Title: EMILIN1 (Elastin microfibril interfacer 1) in Sus scrofa [A0A287BH14]

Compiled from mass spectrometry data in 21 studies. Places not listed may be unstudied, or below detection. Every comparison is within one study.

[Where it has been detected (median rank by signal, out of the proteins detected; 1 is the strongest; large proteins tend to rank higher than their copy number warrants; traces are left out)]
- small intestine submucosa	rank 110 of 1300 (1 study)
- blood plasma	rank 170 of 1000 (1 study)
- lung	rank 400 of 4600 (1 study)
- lung lower lobe	rank 490 of 3200 (1 study)
- lung upper lobe	rank 550 of 2900 (1 study)
- vocal fold	rank 430 of 1600 (1 study)
- liver	rank 860 of 5600 (1 study)
- glomerulus	rank 470 of 1400 (1 study)
- articular cartilage	rank 310 of 520 (1 study)
- lung	rank 910 of 4200 (2 studies, 730 to 1100)
- endometrium	rank 1000 of 5100 (1 study)
- kidney	rank 930 of 3300 (1 study)
- stomach fundus	rank 850 of 2400 (1 study)
- breast	rank 940 of 2200 (1 study)
- right atrium	rank 1700 of 5200 (1 study)
- stomach pylorus	rank 1300 of 3000 (1 study)
- longissimus dorsi muscle	rank 2000 of 5100 (1 study)
- pancreas	rank 2200 of 6500 (2 studies, 2000 to 2400)
- right ventricle	rank 2000 of 5000 (1 study)
- duodenum	rank 1800 of 3500 (1 study)
- distal colon	rank 1800 of 3200 (1 study)
- left atrium	rank 2300 of 5200 (1 study)
- left ventricle	rank 2300 of 5000 (1 study)
- pituitary gland	rank 4300 of 6400 (1 study)

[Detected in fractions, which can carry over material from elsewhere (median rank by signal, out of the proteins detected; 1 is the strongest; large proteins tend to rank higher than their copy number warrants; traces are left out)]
- breast, decellularized extracellular matrix	rank 83 of 1300 (1 study)
- small intestine, decellularized extracellular matrix	rank 51 of 320 (1 study)
- heart, extracellular matrix	rank 70 of 530 (1 study)
- stomach, decellularized extracellular matrix	rank 92 of 310 (1 study)
- stomach, extracellular matrix	rank 140 of 560 (1 study)
- small intestine, extracellular matrix	rank 160 of 700 (1 study)

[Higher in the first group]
- PEDV infection vs uninfected control, in jejunum of 7-day-old piglets: 1.5x (n=7)

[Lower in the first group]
- 6 months vs 0 months old, large-body Lijiang pigs, in longissimus dorsi muscle of large-body Lijiang pigs: 1.9x (n=3)
- 6 months vs 0 months old, small-body Lijiang pigs, in longissimus dorsi muscle of small-body Lijiang pigs: 1.7x (n=3)
- adult pig vs piglet source tissue, in decellularized stomach extracellular matrix from pigs: 2.7x (n=3)